# tdh (L-threonine 3-dehydrogenase, mitochondrial) in Danio rerio

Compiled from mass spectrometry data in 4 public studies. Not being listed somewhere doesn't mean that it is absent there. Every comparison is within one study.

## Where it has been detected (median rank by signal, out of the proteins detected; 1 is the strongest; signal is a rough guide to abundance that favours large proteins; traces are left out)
PAC2 cells	no. 1200 of 6400 (1 study)
larval trunk	no. 1200 of 5700 (1 study)
liver	no. 1700 of 5200 (1 study)

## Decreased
day 28 (late stationary phase) vs day 4 (early exponential phase), in zebrafish PAC2 embryonic cell line cultured cells: 1.6× (n=3)
day 18 (early stationary phase) vs day 7 (mid-exponential phase), in zebrafish PAC2 embryonic cell line cultured cells: 3.5× (n=3)

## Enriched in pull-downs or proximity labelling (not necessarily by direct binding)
AHA-labeled (4 mM, 48 h) vs unlabeled control, in BONCAT (DBCO-agarose click) pull-downs from whole zebrafish larvae: quantified only in AHA 48 h (n=3)